Pseudomonas aeruginosa opdQ (Putative outer membrane porin)

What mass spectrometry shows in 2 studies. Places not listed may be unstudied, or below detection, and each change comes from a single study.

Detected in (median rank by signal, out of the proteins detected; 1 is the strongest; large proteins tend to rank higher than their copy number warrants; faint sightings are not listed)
• pellicle biofilm  rank 330 of 1800 (1 study)

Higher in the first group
• Pseudomonas aeruginosa UCBPP-PA14 cells in MOPS minimal medium | transition to carbon starvation (immediately after switch) vs 48 h nitrogen starvation | 2.8× (n=4)
• Pseudomonas aeruginosa UCBPP-PA14 cells in MOPS minimal medium | 24 h carbon starvation (after nitrogen starvation) vs 48 h nitrogen starvation | 3.8× (n=4)